alaS – Alanine--tRNA ligase in Mycolicibacterium smegmatis

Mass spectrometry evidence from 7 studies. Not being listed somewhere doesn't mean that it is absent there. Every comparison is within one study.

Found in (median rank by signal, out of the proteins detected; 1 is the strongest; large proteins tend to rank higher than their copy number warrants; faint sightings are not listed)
cultured cells; rank 250 of 3200 (6 studies, 190 to 310)

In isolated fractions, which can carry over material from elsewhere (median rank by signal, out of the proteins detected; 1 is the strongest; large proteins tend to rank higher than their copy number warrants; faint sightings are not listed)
cultured cells, soluble fraction; rank 57 of 1600 (1 study)
cultured cells, ribosomes; rank 540 of 3100 (1 study)